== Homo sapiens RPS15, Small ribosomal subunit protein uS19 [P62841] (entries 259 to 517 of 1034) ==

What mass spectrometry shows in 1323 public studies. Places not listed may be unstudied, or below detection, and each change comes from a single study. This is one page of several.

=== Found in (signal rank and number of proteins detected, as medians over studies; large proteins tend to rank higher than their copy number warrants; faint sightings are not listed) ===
- PL-21 cells [#680 of 5700 (1 study)]
- LUHMES cells [#620 of 4700 (2 studies, 550 to 690)]
- embryonic stem cells [#760 of 7100 (6 studies, 320 to 2600)]
- activated CD4+ T cells [#530 of 3400 (1 study)]
- SW620 cells [#640 of 5000 (6 studies, 250 to 820)]
- NCI-H1975 cells [#680 of 5500 (2 studies, 250 to 1100)]
- HFFF-TERT fibroblasts (Homo sapiens with human cytomegalovirus) [#700 of 5800 (1 study)]
- SK-N-SH cells (Homo sapiens with West Nile virus) [#520 of 3200 (1 study)]
- monocyte-derived macrophages [#650 of 5000 (8 studies, middle half 480 to 880)]
- HGEK-16 gingival keratinocytes [#510 of 3100 (1 study)]
- 293T cells (Homo sapiens with Severe acute respiratory syndrome coronavirus 2) [#800 of 7600 (1 study)]
- JeKo-1 cells [#690 of 5500 (1 study)]
- DKFZ-BT40 cells [#700 of 5600 (1 study)]
- HPDE cells [#470 of 2500 (1 study)]
- Caco-2 cells [#650 of 4900 (6 studies, 120 to 1000)]
- KM12L4a cells [#700 of 5600 (1 study)]
- ME-1 cells [#710 of 5800 (1 study)]
- T-REx-293 cells [#790 of 7100 (2 studies, 570 to 1000)]
- ECRF24 cells [#540 of 3300 (1 study)]
- neural progenitor cells [#650 of 4700 (4 studies, 230 to 1100)]
- mobilized peripheral blood CD34+ cells [#870 of 8300 (1 study)]
- HSC-6 cells [#550 of 3200 (1 study)]
- CD34+ bone marrow cells [#620 of 4100 (1 study)]
- olfactory neuroepithelial cells [#520 of 2900 (1 study)]
- low-grade serous ovarian carcinoma cell lines [#720 of 5500 (1 study)]
- OE19 cells [#550 of 3200 (1 study)]
- THP-1 cells [#680 of 4800 (17 studies, middle half 490 to 880)]
- DAOY cells [#750 of 5900 (2 studies, 520 to 970)]
- HCC827 cells [#650 of 4500 (2 studies, 180 to 1100)]
- KMS-34 cells [#670 of 4700 (1 study)]
- CD8+ T cell clones [#520 of 2800 (1 study)]
- endometrial stromal cells [#350 of 1300 (1 study)]
- peripheral blood leukemia cells [#740 of 5600 (3 studies, 560 to 1100)]
- RKO cells [#710 of 5200 (9 studies, middle half 550 to 1000)]
- amniotic fluid cells [#510 of 2700 (1 study)]
- esophageal epithelium [#490 of 2500 (1 study)]
- skin fibroblasts [#660 of 4400 (7 studies, 420 to 820)]
- tumor pericytes [#740 of 5600 (1 study)]
- HCA2 fibroblasts [#440 of 2000 (1 study)]
- stem cell-derived islets [#680 of 4700 (1 study)]
- QBI-293 cells [#820 of 7000 (1 study)]
- U2OS cells [#690 of 4800 (20 studies, middle half 490 to 1100)]
- ARPE-19 cells [#800 of 6600 (2 studies, 310 to 1300)]
- microglia [#850 of 7200 (1 study)]
- glioblastoma cells [#820 of 6800 (4 studies, 260 to 1000)]
- N/TERT-1 keratinocytes [#830 of 6900 (1 study)]
- A549 cells [#790 of 6200 (28 studies, middle half 450 to 1100)]
- patient-derived tumoroids [#820 of 6600 (1 study)]
- ovarian clear cell carcinoma cells [#780 of 6100 (1 study)]
- MOLT-4 cells [#750 of 5600 (2 studies, 600 to 900)]
- 2102Ep cells [#570 of 3200 (1 study)]
- EA.hy926 cells [#900 of 7900 (2 studies, 690 to 1100)]
- A-498 cells [#740 of 5300 (2 studies, 490 to 990)]
- intermediate monocytes [#650 of 4100 (1 study)]
- A431/CCKBR cells [#600 of 3500 (1 study)]
- iPSC-derived neurons [#840 of 6800 (6 studies, 410 to 3600)]
- iPSC-derived astrocytes [#850 of 6800 (4 studies, 660 to 2200)]
- WM-266-4 cells [#510 of 2500 (1 study)]
- RH36 cells [#670 of 4300 (1 study)]
- CCRF-CEM cells [#620 of 3600 (1 study)]
- keratinocytes [#660 of 4100 (6 studies, 180 to 900)]
- U-87 MG cells [#740 of 5200 (4 studies, 200 to 1100)]
- THP-1 macrophages [#650 of 4000 (10 studies, middle half 360 to 800)]
- BE(2)-C cells [#770 of 5400 (2 studies, 230 to 1300)]
- HSMM-C3 cells [#670 of 4100 (1 study)]
- lung adenocarcinoma cells [#880 of 7100 (2 studies, 310 to 1500)]
- leukemic stem/progenitor cells [#930 of 7800 (1 study)]
- BJ-5ta cells [#840 of 6400 (1 study)]
- Caco-2 cells (Homo sapiens with Severe acute respiratory syndrome coronavirus 2) [#750 of 5100 (4 studies, 650 to 1300)]
- brainstem organoids [#580 of 3000 (1 study)]
- CD4+ T cells [#760 of 5200 (4 studies, 690 to 870)]
- primary hepatocytes [#740 of 4900 (3 studies, 390 to 990)]
- KGN cells [#680 of 4100 (3 studies, 400 to 1000)]
- tumor-associated macrophages [#720 of 4700 (2 studies, 530 to 910)]
- MIA PaCa-2 cells [#770 of 5200 (11 studies, middle half 380 to 1100)]
- HSB-2 cells [#610 of 3300 (1 study)]
- MSTO-211H spheroids [#200 of 360 (1 study)]
- P12-ICHIKAWA cells [#620 of 3300 (1 study)]
- CD3+ T cells [#590 of 3100 (1 study)]
- menstrual blood-derived mesenchymal stem cells [#380 of 1300 (1 study)]
- BT-20 cells [#830 of 6000 (2 studies, 680 to 980)]
- Ewing sarcoma cells [#920 of 7300 (1 study)]
- HL-60 cells [#780 of 5400 (5 studies, 380 to 1200)]
- cartilage chondrocytes [#600 of 3100 (1 study)]
- Panc 10.05 cells [#800 of 5500 (1 study)]
- intestinal organoid monolayers (Homo sapiens with microbial community) [#860 of 6300 (1 study)]
- OCI-AML3 cells [#710 of 4300 (3 studies, 380 to 880)]
- AC16 cells [#870 of 6500 (2 studies, 380 to 1400)]
- A1847 cells [#720 of 4400 (1 study)]
- WM239A cells [#930 of 7200 (1 study)]
- mesenchymal stem cells [#770 of 4800 (4 studies, 370 to 850)]
- GAMG cells [#920 of 7000 (2 studies, 720 to 1100)]
- iPSC-derived cardiomyocytes [#750 of 4600 (8 studies, middle half 310 to 1000)]
- cultured adipocytes [#860 of 6000 (1 study)]
- amnion [#510 of 2100 (1 study)]
- prostate tumor xenograft [#440 of 1500 (1 study)]
- K562 cells [#880 of 6100 (21 studies, middle half 620 to 1100)]
- SUM159PT cells [#840 of 5600 (6 studies, 180 to 2400)]
- astrocytes (Homo sapiens with Human immunodeficiency virus 1 with Severe acute respiratory syndrome coronavirus 2) [#840 of 5600 (1 study)]
- limbal epithelial stem cells [#730 of 4100 (1 study)]
- IMR-32 cells [#640 of 3200 (1 study)]
- PEER cells [#660 of 3400 (1 study)]
- cardiac fibroblasts [#640 of 3200 (2 studies, 500 to 780)]
- Caki-2 cells [#650 of 3300 (1 study)]
- anterior lens capsule [#840 of 5500 (1 study)]
- myotubes [#570 of 2500 (3 studies, 330 to 720)]
- iPSC-derived endothelial cells [#940 of 6700 (1 study)]
- podocytes [#560 of 2400 (1 study)]
- gingival epithelial cells [#390 of 1100 (1 study)]
- iPSC-derived cardiomyocyte differentiation culture [#760 of 4400 (1 study)]
- teratoma [#680 of 3400 (1 study)]
- BeWo b30 cells [#740 of 4000 (1 study)]
- PANC-1 and stellate cell co-culture [#540 of 2200 (1 study)]
- KARPAS-45 cells [#670 of 3400 (1 study)]
- SK-N-SH cells (Homo sapiens with Japanese encephalitis virus) [#660 of 3200 (1 study)]
- HaCaT cells [#590 of 2500 (9 studies, middle half 320 to 750)]
- colon [#780 of 4400 (7 studies, 420 to 3000)]
- HEK293A cells [#780 of 4400 (1 study)]
- foreskin fibroblasts [#650 of 3000 (3 studies, 380 to 2500)]
- alveolar type 2 epithelial cells [#600 of 2600 (1 study)]
- SK-N-SH cells (Homo sapiens with Severe acute respiratory syndrome coronavirus 2) [#810 of 4600 (1 study)]
- TEX cells [#980 of 6800 (1 study)]
- gingiva [#450 of 1400 (1 study)]
- MRC-5 cells [#580 of 2400 (2 studies, 430 to 740)]
- fibroblasts (Homo sapiens with human cytomegalovirus) [#970 of 6600 (1 study)]
- iPS cells [#700 of 3400 (5 studies, 400 to 1400)]
- Expi293F cells [#700 of 3400 (1 study)]
- olfactory mucosa [#700 of 3300 (1 study)]
- K029A cells [#990 of 6600 (1 study)]
- SK-BR-3 cells [#910 of 5600 (3 studies, 320 to 2500)]
- decidua [#530 of 1900 (1 study)]
- HepAD38 cells [#810 of 4400 (1 study)]
- hCMEC/D3 cells [#910 of 5500 (2 studies, 430 to 1400)]
- induced regulatory T cells [#730 of 3500 (1 study)]
- testicular peritubular cells [#620 of 2600 (2 studies, 410 to 840)]
- 786-O cells [#540 of 1900 (2 studies, 250 to 830)]
- AC16 cells (Homo sapiens with Severe acute respiratory syndrome coronavirus 2) [#820 of 4400 (1 study)]
- OV231 cells [#1100 of 7200 (1 study)]
- AML cells [#950 of 5800 (4 studies, 89 to 1700)]
- MDA-MB-231 cells [#810 of 4200 (37 studies, middle half 450 to 1000)]
- A431 cells [#990 of 6200 (4 studies, 260 to 4500)]
- HCCLM3 cells [#960 of 5800 (1 study)]
- luminal progenitor cells [#960 of 5800 (1 study)]
- rectal cancer [#800 of 4000 (1 study)]
- HFF cells infected with parasites (Toxoplasma gondii with Homo sapiens) [#800 of 4000 (1 study)]
- Huh7 cells (Homo sapiens with Severe acute respiratory syndrome coronavirus 2) [#970 of 5900 (2 studies, 920 to 1000)]
- astrocytes (Homo sapiens with Severe acute respiratory syndrome coronavirus 2) [#940 of 5600 (1 study)]
- bone marrow mesenchymal stromal cells [#880 of 4800 (2 studies, 840 to 920)]
- UM-UC-3 cells [#820 of 4100 (2 studies, 460 to 1200)]
- prostate [#770 of 3700 (2 studies, 210 to 1300)]
- T24 cells [#960 of 5700 (3 studies, 520 to 1500)]
- SU-DIPGXIII cells [#650 of 2600 (1 study)]
- glioblastoma stem cells [#690 of 2900 (2 studies, 330 to 1000)]
- muscle-tendon tissue [#700 of 3000 (1 study)]
- HFF-1 cells (Homo sapiens with Monkeypox virus) [#700 of 3000 (1 study)]
- A549 cells (Homo sapiens with Severe acute respiratory syndrome coronavirus 2) [#810 of 4100 (4 studies, 340 to 2700)]
- Merkel cell carcinoma xenograft tumor (Homo sapiens with Mus musculus) [#1300 of 11000 (1 study)]
- acute myeloid leukemia cells [#840 of 4300 (1 study)]
- 3D intestinal model (Homo sapiens with Entamoeba histolytica) [#450 of 1200 (1 study)]
- hepatocytes [#830 of 4100 (7 studies, 440 to 1700)]
- granulosa cells [#760 of 3400 (3 studies, 720 to 1500)]
- naive pluripotent stem cells [#850 of 4300 (1 study)]
- SUIT-2 cells [#620 of 2300 (2 studies, 440 to 810)]
- U1 cells (Homo sapiens with Human immunodeficiency virus 1) [#1000 of 6400 (1 study)]
- H441 cells [#1200 of 7700 (2 studies, 530 to 1800)]
- CuFi-5 cells [#790 of 3700 (1 study)]
- SNU-C5 cells (Homo sapiens with Escherichia coli) [#1300 of 9100 (1 study)]
- 3D intestinal model [#430 of 1100 (1 study)]
- high-grade glioma [#900 of 4600 (1 study)]
- lung tumor [#920 of 4700 (5 studies, 490 to 2300)]
- LM3 cells [#970 of 5300 (1 study)]
- hepatic stellate cells [#1100 of 6400 (1 study)]
- cerebral organoids [#1000 of 6100 (7 studies, 330 to 4100)]
- gingival fibroblasts (Homo sapiens with Human alphaherpesvirus 1) [#970 of 5200 (1 study)]
- HLE-B3 cells [#910 of 4600 (1 study)]
- MDA-MB-415 cells [#850 of 4000 (1 study)]
- esophagus [#780 of 3400 (5 studies, 300 to 3000)]
- mammary gland [#420 of 950 (1 study)]
- neural retina [#380 of 810 (1 study)]
- MEL202 R625G-DEG cells [#1200 of 7900 (1 study)]
- ALL-SIL cells [#780 of 3300 (1 study)]
- DKFZ-BT66 cells [#1000 of 5700 (1 study)]
- hepatocyte-like cells [#780 of 3300 (1 study)]
- OKF6/TERT1 cells [#870 of 4100 (1 study)]
- LS1034 cells [#1200 of 7900 (1 study)]
- liver metastasis [#1100 of 7000 (1 study)]
- conventional CD4+ T cells [#750 of 3000 (1 study)]
- iPSC-derived macrophages [#920 of 4500 (4 studies, 330 to 1300)]
- cholangiocytes [#1200 of 7500 (1 study)]
- pancreatic duct-like organoids [#990 of 5200 (2 studies, 660 to 1300)]
- lung [#1000 of 5300 (6 studies, 550 to 1500)]
- dermal microvascular endothelial cells [#1100 of 6700 (2 studies, 830 to 1500)]
- breast [#880 of 3900 (4 studies, 520 to 1100)]
- fibroblasts [#1100 of 5700 (6 studies, 560 to 3200)]
- MKN cells [#670 of 2200 (1 study)]
- SaOS-2 cells [#1000 of 5400 (2 studies, 610 to 1500)]
- SW48 cells [#830 of 3400 (1 study)]
- neural stem cell spheroids [#740 of 2600 (1 study)]
- SNU-C5 cells [#1300 of 8000 (1 study)]
- coronary artery smooth muscle cells [#860 of 3600 (2 studies, 590 to 1100)]
- H1688 cells [#670 of 2200 (1 study)]
- metastatic pancreatic ductal adenocarcinoma tumor [#1200 of 7000 (1 study)]
- bone marrow reticulocytes [#600 of 1700 (1 study)]
- CD4+CCR6+ T cells [#1000 of 5000 (1 study)]
- oral squamous cell carcinoma tissue [#600 of 1700 (1 study)]
- RPTEC/TERT1 cells [#840 of 3300 (2 studies, 830 to 850)]
- paraganglioma [#860 of 3500 (1 study)]
- synovial fibroblasts [#940 of 4100 (2 studies, 620 to 1200)]
- SNU-423 cells [#1200 of 6600 (1 study)]
- NCI-H23 cells [#1200 of 6100 (2 studies, 300 to 2000)]
- PSN1 cells [#1400 of 8900 (1 study)]
- GSC456 glioblastoma stem cells [#1200 of 7000 (1 study)]
- skin [#870 of 3400 (7 studies, 410 to 2100)]
- Purkinje cells [#870 of 3400 (1 study)]
- iPSC-derived microglia [#1200 of 6500 (3 studies, 460 to 2000)]
- intestine [#730 of 2400 (2 studies, 690 to 770)]
- NT2-D1 cells [#1000 of 4800 (1 study)]
- A673 cells [#1200 of 5900 (2 studies, 240 to 2100)]
- NCI-H660 cells [#1500 of 9500 (1 study)]
- CFPAC-1 cells [#700 of 2200 (2 studies, 540 to 870)]
- CD8+ T cells [#770 of 2600 (3 studies, 710 to 1000)]
- Burkitt lymphoma tumor [#1100 of 4900 (1 study)]
- Hs 578T cells [#1100 of 5600 (2 studies, 1000 to 1300)]
- sputum [#660 of 1800 (1 study)]
- breast tumor [#880 of 3200 (7 studies, 540 to 1500)]
- PL45 cells [#770 of 2500 (1 study)]
- Huh7 cells (Homo sapiens with SARS coronavirus) [#1200 of 6500 (1 study)]
- KBM-7 cells [#1300 of 7500 (1 study)]
- astrocytes [#1100 of 4800 (2 studies, 1000 to 1100)]
- mature monocyte-derived dendritic cells (Homo sapiens with human herpesvirus 2) [#960 of 3800 (1 study)]
- PEO1 cells [#1200 of 6300 (1 study)]
- bone marrow stromal cells [#620 of 1600 (1 study)]
- retinal pigment epithelium [#1300 of 7100 (1 study)]
- TIG-3 cells [#1300 of 6700 (1 study)]
- thoracic aorta [#1300 of 6800 (1 study)]
- Patu-T cells [#830 of 2800 (1 study)]
- stem cell-derived cerebral organoids [#1200 of 5600 (1 study)]
- RPMI-8226 cells [#1200 of 6200 (2 studies, 720 to 1800)]
- HBEC3-KT cells [#1100 of 4600 (1 study)]
- UPMD2 cells [#900 of 3200 (1 study)]
- colon mucosa [#900 of 3100 (2 studies, 800 to 990)]
- HCT-15 cells [#1200 of 5900 (2 studies, 480 to 2000)]
- BT-549 cells [#1200 of 5900 (4 studies, 200 to 2100)]
- regulatory T cells [#900 of 3100 (1 study)]
- exocrine pancreas [#1200 of 5800 (2 studies, 700 to 1800)]
- stem cell-derived cardiomyocyte aggregates [#1000 of 4000 (1 study)]
- AsPC-1 cells [#1000 of 4000 (3 studies, 420 to 2100)]
- iPSC-derived astrocytes (Homo sapiens with JC polyomavirus) [#1400 of 7600 (1 study)]
- intervertebral disc (Homo sapiens with Mycobacterium tuberculosis) [#610 of 1400 (1 study)]
- brain [#1200 of 5100 (3 studies, 960 to 1800)]
- HUVEC-CS cells [#1300 of 5900 (1 study)]
- LOUCY cells [#1000 of 3600 (1 study)]
- distal colon [#660 of 1600 (1 study)]
- OMM2.5 cells [#970 of 3400 (1 study)]
- iPSC-derived neural cells [#1500 of 8300 (1 study)]
- pericytes (Homo sapiens with Human immunodeficiency virus 1 with Severe acute respiratory syndrome coronavirus 2) [#1300 of 6500 (1 study)]
- pancreatic neuroendocrine neoplasm [#1400 of 7000 (1 study)]
- colorectal tumor [#1100 of 4000 (5 studies, 820 to 1600)]
- VL-17A cells [#1300 of 6100 (1 study)]